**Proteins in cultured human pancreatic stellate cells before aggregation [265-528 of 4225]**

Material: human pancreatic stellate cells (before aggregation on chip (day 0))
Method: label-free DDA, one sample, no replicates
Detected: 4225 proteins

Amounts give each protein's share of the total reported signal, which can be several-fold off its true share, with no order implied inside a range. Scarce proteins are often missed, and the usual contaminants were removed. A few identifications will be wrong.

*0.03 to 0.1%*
Very long-chain specific acyl-CoA dehydrogenase, mitochondrial (ACADVL) [P49748]; Acetyl-CoA acetyltransferase, mitochondrial (ACAT1) [P24752]; Acetyl-CoA acetyltransferase, cytosolic (ACAT2) [Q9BWD1]; Cytoplasmic aconitate hydratase (ACO1) [P21399]; Aconitate hydratase, mitochondrial (ACO2) [Q99798]; Cytosolic acyl coenzyme A thioester hydrolase (ACOT7) [O00154]; Actin-related protein 2 (ACTR2) [P61160]; Actin-related protein 3 (ACTR3) [P61158]; Alcohol dehydrogenase class-3 (ADH5) [P11766]; Adenosine kinase (ADK) [P55263]; Delta-1-pyrroline-5-carboxylate synthase (ALDH18A1) [P54886]; Aldehyde dehydrogenase 1A1 (ALDH1A1) [P00352]; Alpha-aminoadipic semialdehyde dehydrogenase (ALDH7A1) [P49419]; 4-trimethylaminobutyraldehyde dehydrogenase (ALDH9A1) [P49189]; Acidic leucine-rich nuclear phosphoprotein 32 family member A (ANP32A) [P39687]; Annexin A11 (ANXA11) [P50995]; Annexin A3 (ANXA3) [P12429]; AP-1 complex subunit beta-1 (AP1B1) [Q10567]; Apoptosis inhibitor 5 (API5) [Q9BZZ5]; Coatomer subunit delta (ARCN1) [P48444]; Rho GTPase-activating protein 1 (ARHGAP1) [Q07960]; Actin-related protein 2/3 complex subunit 2 (ARPC2) [O15144]; Asparagine synthetase [glutamine-hydrolyzing] (ASNS) [P08243]; Atlastin-3 (ATL3) [Q6DD88]; Sarcoplasmic/endoplasmic reticulum calcium ATPase 2 (ATP2A2) [P16615].
V-type proton ATPase catalytic subunit A (ATP6V1A) [P38606]; B-cell receptor-associated protein 31 (BCAP31) [P51572]; Flavin reductase (NADPH) (BLVRB) [P30043]; Basigin (BSG) [P35613]; Complement component 1 Q subcomponent-binding protein, mitochondrial (C1QBP) [Q07021]; Calumenin (CALU) [O43852]; Macrophage-capping protein (CAPG) [P40121]; Calpain-1 catalytic subunit (CAPN1) [P07384]; Calpain-2 catalytic subunit (CAPN2) [P17655]; Calpain small subunit 1 (CAPNS1) [P04632]; Caprin-1 (CAPRIN1) [Q14444]; F-actin-capping protein subunit alpha-1 (CAPZA1) [P52907]; Carbonyl reductase [NADPH] 1 (CBR1) [P16152]; Cell cycle and apoptosis regulator protein 2 (CCAR2) [Q8N163]; CD81 antigen (CD81) [P60033]; Hsp90 co-chaperone Cdc37 (CDC37) [Q16543]; Calponin-3 (CNN3) [Q15417]; Coatomer subunit beta (COPB1) [P53618]; Coatomer subunit beta' (COPB2) [P35606]; Coronin-1C (CORO1C) [Q9ULV4]; Cytochrome c oxidase subunit 4 isoform 1, mitochondrial (COX4I1) [P13073]; Copine-1 (CPNE1) [Q99829]; Copine-3 (CPNE3) [O75131]; Cold shock domain-containing protein E1 (CSDE1) [O75534]; Catenin alpha-1 (CTNNA1) [P35221].
Catenin beta-1 (CTNNB1) [P35222]; CTP synthase 1 (CTPS1) [P17812]; Lysosomal protective protein (CTSA) [P10619]; Cathepsin D (CTSD) [P07339]; Cytochrome c (CYCS) [P99999]; Aspartate--tRNA ligase, cytoplasmic (DARS1) [P14868]; Drebrin (DBN1) [Q16643]; Dynactin subunit 1 (DCTN1) [Q14203]; Dynactin subunit 2 (DCTN2) [Q13561]; DNA damage-binding protein 1 (DDB1) [Q16531]; Dolichyl-diphosphooligosaccharide--protein glycosyltransferase 48 kDa subunit (DDOST) [P39656]; ATP-dependent RNA helicase DDX1 (DDX1) [Q92499]; Spliceosome RNA helicase DDX39B (DDX39B) [Q13838]; Probable ATP-dependent RNA helicase DDX5 (DDX5) [P17844]; Dihydrolipoyllysine-residue succinyltransferase component of 2-oxoglutarate dehydrogenase complex, mitochondrial (DLST) [P36957]; Dynamin-1-like protein (DNM1L) [O00429]; Destrin (DSTN) [P60981]; 116 kDa U5 small nuclear ribonucleoprotein component (EFTUD2) [Q15029]; Eukaryotic translation initiation factor 2 subunit 1 (EIF2S1) [P05198]; Eukaryotic translation initiation factor 2 subunit 3 (EIF2S3) [P41091]; Eukaryotic translation initiation factor 3 subunit A (EIF3A) [Q14152]; Eukaryotic translation initiation factor 3 subunit B (EIF3B) [P55884]; Eukaryotic translation initiation factor 3 subunit E (EIF3E) [P60228]; Eukaryotic translation initiation factor 3 subunit F (EIF3F) [O00303]; Eukaryotic translation initiation factor 3 subunit I (EIF3I) [Q13347].
Eukaryotic translation initiation factor 3 subunit L (EIF3L) [Q9Y262]; Eukaryotic initiation factor 4A-III (EIF4A3) [P38919]; Eukaryotic translation initiation factor 6 (EIF6) [P56537]; Bifunctional glutamate/proline--tRNA ligase (EPRS1) [P07814]; S-formylglutathione hydrolase (ESD) [P10768]; Extended synaptotagmin-1 (ESYT1) [Q9BSJ8]; Eukaryotic peptide chain release factor subunit 1 (ETF1) [P62495]; Fumarate hydratase, mitochondrial (FH) [P07954]; Fascin (FSCN1) [Q16658]; RNA-binding protein FUS (FUS) [P35637]; RNA-binding protein FXR1 (FXR1) [P51114]; 1,4-alpha-glucan-branching enzyme (GBE1) [Q04446]; Glutamine--fructose-6-phosphate aminotransferase [isomerizing] 1 (GFPT1) [Q06210]; Glutamate dehydrogenase 1, mitochondrial (GLUD1) [P00367]; Guanine nucleotide-binding protein G(i) subunit alpha-2 (GNAI2) [P04899]; Guanine nucleotide-binding protein G(I)/G(S)/G(T) subunit beta-1 (GNB1) [P62873]; Guanine nucleotide-binding protein G(I)/G(S)/G(O) subunit gamma-12 (GNG12) [Q9UBI6]; Aspartate aminotransferase, cytoplasmic (GOT1) [P17174]; Glyoxylate reductase/hydroxypyruvate reductase (GRHPR) [Q9UBQ7]; Glutathione reductase, mitochondrial (GSR) [P00390]; Glutathione synthetase (GSS) [P48637]; Histone H1.10 (H1-10) [Q92522]; Trifunctional enzyme subunit alpha, mitochondrial (HADHA) [P40939]; Hexokinase-1 (HK1) [P19367]; High mobility group protein B1 (HMGB1) [P09429].
Heterogeneous nuclear ribonucleoprotein A/B (HNRNPAB) [Q99729]; Heterogeneous nuclear ribonucleoprotein R (HNRNPR) [O43390]; Heterogeneous nuclear ribonucleoprotein U-like protein 2 (HNRNPUL2) [Q1KMD3]; Heterochromatin protein 1-binding protein 3 (HP1BP3) [Q5SSJ5]; Hypoxanthine-guanine phosphoribosyltransferase (HPRT1) [P00492]; 3-hydroxyacyl-CoA dehydrogenase type-2 (HSD17B10) [Q99714]; Heat shock 70 kDa protein 4L (HSPA4L) [O95757]; Heat shock protein beta-1 (HSPB1) [P04792]; E3 ubiquitin-protein ligase HUWE1 (HUWE1) [Q7Z6Z7]; Isoleucine--tRNA ligase, cytoplasmic (IARS1) [P41252]; Isocitrate dehydrogenase [NADP] cytoplasmic (IDH1) [O75874]; Cation-independent mannose-6-phosphate receptor (IGF2R) [P11717]; Interleukin enhancer-binding factor 2 (ILF2) [Q12905]; MICOS complex subunit MIC60 (IMMT) [Q16891]; Importin-7 (IPO7) [O95373]; Integrin alpha-3 (ITGA3) [P26006]; Lysine--tRNA ligase (KARS1) [Q15046]; KH domain-containing, RNA-binding, signal transduction-associated protein 1 (KHDRBS1) [Q07666]; Kinectin (KTN1) [Q86UP2]; Galectin-3 (LGALS3) [P17931]; Vesicular integral-membrane protein VIP36 (LMAN2) [Q12907]; Lamin-B1 (LMNB1) [P20700]; Leucine-rich repeat-containing protein 59 (LRRC59) [Q96AG4]; Leukotriene A-4 hydrolase (LTA4H) [P09960]; Microtubule-actin cross-linking factor 1, isoforms 1/2/3/4/5 (MACF1) [Q9UPN3].
Microtubule-associated protein RP/EB family member 1 (MAPRE1) [Q15691]; Myristoylated alanine-rich C-kinase substrate (MARCKS) [P29966]; Methionine--tRNA ligase, cytoplasmic (MARS1) [P56192]; S-adenosylmethionine synthase isoform type-2 (MAT2A) [P31153]; Matrin-3 (MATR3) [P43243]; DNA replication licensing factor MCM3 (MCM3) [P25205]; DNA replication licensing factor MCM5 (MCM5) [P33992]; Myb-binding protein 1A (MYBBP1A) [Q9BQG0]; Myeloid-derived growth factor (MYDGF) [Q969H8]; Unconventional myosin-Ic (MYO1C) [O00159]; Myoferlin (MYOF) [Q9NZM1]; Nascent polypeptide-associated complex subunit alpha (NACA) [Q13765]; Nicotinamide phosphoribosyltransferase (NAMPT) [P43490]; N-acetylneuraminate-9-phosphate synthase (NANS) [Q9NR45]; Nucleosome assembly protein 1-like 1 (NAP1L1) [P55209]; Condensin complex subunit 1 (NCAPD2) [Q15021]; Neutral cholesterol ester hydrolase 1 (NCEH1) [Q6PIU2]; NHL repeat-containing protein 2 (NHLRC2) [Q8NBF2]; Nicotinamide N-methyltransferase (NNMT) [P40261]; Nucleolar protein 56 (NOP56) [O00567]; Nuclear pore complex protein Nup93 (NUP93) [Q8N1F7]; Nuclear transport factor 2 (NUTF2) [P61970]; Obg-like ATPase 1 (OLA1) [Q9NTK5]; Platelet-activating factor acetylhydrolase IB subunit beta (PAFAH1B1) [P43034]; Platelet-activating factor acetylhydrolase IB subunit alpha2 (PAFAH1B2) [P68402].
Platelet-activating factor acetylhydrolase IB subunit alpha1 (PAFAH1B3) [Q15102]; Poly [ADP-ribose] polymerase 1 (PARP1) [P09874]; Poly(rC)-binding protein 2 (PCBP2) [Q15366]; Protein disulfide-isomerase A4 (PDIA4) [P13667]; Phosphatidylethanolamine-binding protein 1 (PEBP1) [P30086]; Phosphoglucomutase-1 (PGM1) [P36871]; Perilipin-3 (PLIN3) [O60664]; Procollagen-lysine,2-oxoglutarate 5-dioxygenase 2 (PLOD2) [O00469]; Inorganic pyrophosphatase (PPA1) [Q15181]; Thioredoxin-dependent peroxide reductase, mitochondrial (PRDX3) [P30048]; Protein arginine N-methyltransferase 5 (PRMT5) [O14744]; Ribose-phosphate pyrophosphokinase 1 (PRPS1) [P60891]; Serine protease 1 (PRSS1) [P07477]; Proteasome subunit alpha type-2 (PSMA2) [P25787]; Proteasome subunit alpha type-4 (PSMA4) [P25789]; Proteasome subunit alpha type-5 (PSMA5) [P28066]; Proteasome subunit alpha type-6 (PSMA6) [P60900]; Proteasome subunit beta type-1 (PSMB1) [P20618]; Proteasome subunit beta type-2 (PSMB2) [P49721]; Proteasome subunit beta type-4 (PSMB4) [P28070]; Proteasome subunit beta type-7 (PSMB7) [Q99436]; 26S proteasome regulatory subunit 4 (PSMC1) [P62191]; 26S proteasome regulatory subunit 6A (PSMC3) [P17980]; 26S proteasome regulatory subunit 6B (PSMC4) [P43686]; 26S proteasome regulatory subunit 8 (PSMC5) [P62195].
26S proteasome regulatory subunit 10B (PSMC6) [P62333]; 26S proteasome non-ATPase regulatory subunit 1 (PSMD1) [Q99460]; 26S proteasome non-ATPase regulatory subunit 13 (PSMD13) [Q9UNM6]; 26S proteasome non-ATPase regulatory subunit 3 (PSMD3) [O43242]; 26S proteasome non-ATPase regulatory subunit 6 (PSMD6) [Q15008]; 26S proteasome non-ATPase regulatory subunit 7 (PSMD7) [P51665]; Proteasome activator complex subunit 2 (PSME2) [Q9UL46]; Poly(U)-binding-splicing factor PUF60 (PUF60) [Q9UHX1]; Glycogen phosphorylase, brain form (PYGB) [P11216]; Glycogen phosphorylase, liver form (PYGL) [P06737]; RNA-binding protein Raly (RALY) [Q9UKM9]; Ran GTPase-activating protein 1 (RANGAP1) [P46060]; Histone-binding protein RBBP7 (RBBP7) [Q16576]; Aminopeptidase B (RNPEP) [Q9H4A4]; Replication protein A 70 kDa DNA-binding subunit (RPA1) [P27694]; Large ribosomal subunit protein uL16 (RPL10) [P27635]; Large ribosomal subunit protein uL5 (RPL11) [P62913]; Large ribosomal subunit protein eL14 (RPL14) [P50914]; Large ribosomal subunit protein uL22 (RPL17) [P18621]; Large ribosomal subunit protein eL20 (RPL18A) [Q02543]; Large ribosomal subunit protein eL21 (RPL21) [P46778]; Large ribosomal subunit protein eL22 (RPL22) [P35268]; Large ribosomal subunit protein uL14 (RPL23) [P62829]; Large ribosomal subunit protein uL15 (RPL27A) [P46776]; Large ribosomal subunit protein eL30 (RPL30) [P62888].
Large ribosomal subunit protein eL31 (RPL31) [P62899]; Large ribosomal subunit protein eL32 (RPL32) [P62910]; Large ribosomal subunit protein uL29 (RPL35) [P42766]; Large ribosomal subunit protein eL33 (RPL35A) [P18077]; Large ribosomal subunit protein uL6 (RPL9) [P32969]; Dolichyl-diphosphooligosaccharide--protein glycosyltransferase subunit 2 (RPN2) [P04844]; Small ribosomal subunit protein eS10 (RPS10) [P46783]; Small ribosomal subunit protein eS12 (RPS12) [P25398]; Small ribosomal subunit protein uS11 (RPS14) [P62263]; Small ribosomal subunit protein uS19 (RPS15) [P62841]; Small ribosomal subunit protein uS8 (RPS15A) [P62244]; Small ribosomal subunit protein uS9 (RPS16) [P62249]; Small ribosomal subunit protein uS12 (RPS23) [P62266]; Small ribosomal subunit protein eS25 (RPS25) [P62851]; Small ribosomal subunit protein eS6 (RPS6) [P62753]; Small ribosomal subunit protein eS7 (RPS7) [P62081]; RNA transcription, translation and transport factor protein (RTRAF) [Q9Y224]; RuvB-like 1 (RUVBL1) [Q9Y265]; RuvB-like 2 (RUVBL2) [Q9Y230]; SUMO-activating enzyme subunit 1 (SAE1) [Q9UBE0]; Serine--tRNA ligase, cytoplasmic (SARS1) [P49591]; Sterol carrier protein 2 (SCP2) [P22307]; Succinate dehydrogenase [ubiquinone] flavoprotein subunit, mitochondrial (SDHA) [P31040]; Vesicle-trafficking protein SEC22b (SEC22B) [O75396]; Protein transport protein Sec23A (SEC23A) [Q15436].
Protein transport protein Sec31A (SEC31A) [O94979]; Septin-2 (SEPTIN2) [Q15019]; 14-3-3 protein sigma (SFN) [P31947]; S-phase kinase-associated protein 1 (SKP1) [P63208]; Solute carrier family 25 member 3 (SLC25A3) [Q00325]; ADP/ATP translocase 2 (SLC25A5) [P05141]; Structural maintenance of chromosomes protein 2 (SMC2) [O95347]; Structural maintenance of chromosomes protein 4 (SMC4) [Q9NTJ3]; Spermine synthase (SMS) [P52788]; Small nuclear ribonucleoprotein Sm D1 (SNRPD1) [P62314]; Small nuclear ribonucleoprotein Sm D2 (SNRPD2) [P62316]; Lupus La protein (SSB) [P05455]; Hsc70-interacting protein (ST13) [P50502]; Threonine--tRNA ligase 1, cytoplasmic (TARS1) [P26639]; Transportin-1 (TNPO1) [Q92973]; Cellular tumor antigen p53 (TP53) [P04637]; Tropomyosin alpha-3 chain (TPM3) [P06753]; Nucleoprotein TPR (TPR) [P12270]; Translationally-controlled tumor protein (TPT1) [P13693]; Tubulin alpha-1C chain (TUBA1C) [Q9BQE3]; Tubulin alpha-4A chain (TUBA4A) [P68366]; Tubulin beta-6 chain (TUBB6) [Q9BUF5]; Thioredoxin domain-containing protein 5 (TXNDC5) [Q8NBS9]; UDP-N-acetylhexosamine pyrophosphorylase (UAP1) [Q16222]; SUMO-activating enzyme subunit 2 (UBA2) [Q9UBT2].
Ubiquitin-like modifier-activating enzyme 6 (UBA6) [A0AVT1]; Ubiquitin-conjugating enzyme E2 N (UBE2N) [P61088]; E3 ubiquitin-protein ligase UBR4 (UBR4) [Q5T4S7]; UTP--glucose-1-phosphate uridylyltransferase (UGP2) [Q16851]; Regulator of nonsense transcripts 1 (UPF1) [Q92900]; Uroporphyrinogen decarboxylase (UROD) [P06132]; Vesicle-associated membrane protein-associated protein A (VAPA) [Q9P0L0]; Valine--tRNA ligase (VARS1) [P26640]; Non-selective voltage-gated ion channel VDAC1 (VDAC1) [P21796]; Vacuolar protein sorting-associated protein 35 (VPS35) [Q96QK1]; Tryptophan--tRNA ligase, cytoplasmic (WARS1) [P23381]; Xaa-Pro aminopeptidase 1 (XPNPEP1) [Q9NQW7]; 14-3-3 protein gamma (YWHAG) [P61981]; 14-3-3 protein eta (YWHAH) [Q04917].